## Homo sapiens A8K586 – AP-3 complex subunit beta

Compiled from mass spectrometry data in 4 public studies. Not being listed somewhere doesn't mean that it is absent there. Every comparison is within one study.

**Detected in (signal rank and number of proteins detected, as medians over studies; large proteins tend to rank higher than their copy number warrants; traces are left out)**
• T2 cells	rank 570 of 4700 (1 study)
• craniopharyngioma	rank 1000 of 5300 (1 study)
• T24 cells	rank 1600 of 5700 (1 study)

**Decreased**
• 50 µM mitragynine (24 h) vs DMSO vehicle — human HT-29 colorectal adenocarcinoma cells — 1.7× (n=5)